Title: Zymomonas mobilis xseB (Exodeoxyribonuclease 7 small subunit)

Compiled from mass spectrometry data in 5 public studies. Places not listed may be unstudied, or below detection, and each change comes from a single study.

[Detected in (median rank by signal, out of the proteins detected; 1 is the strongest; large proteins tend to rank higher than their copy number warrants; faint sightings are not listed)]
  cultured cells  rank 810 of 1600 (4 studies, 480 to 900)

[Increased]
  25% hydrolysate vs minimal medium — Zymomonas mobilis ZM4 cultures grown anaerobically — 1.8× (n=3)
  50% hydrolysate vs minimal medium — Zymomonas mobilis ZM4 cultures grown anaerobically — 2.2× (n=3)
  100% hydrolysate vs minimal medium — Zymomonas mobilis ZM4 cultures grown anaerobically — 1.6× (n=3)

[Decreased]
  0.1 M isobutanol vs untreated minimal medium — Zymomonas mobilis ZM4 cultures grown anaerobically — 2× (n=4)
  0.15 M isobutanol vs untreated minimal medium — Zymomonas mobilis ZM4 cultures grown anaerobically — 1.7× (n=4)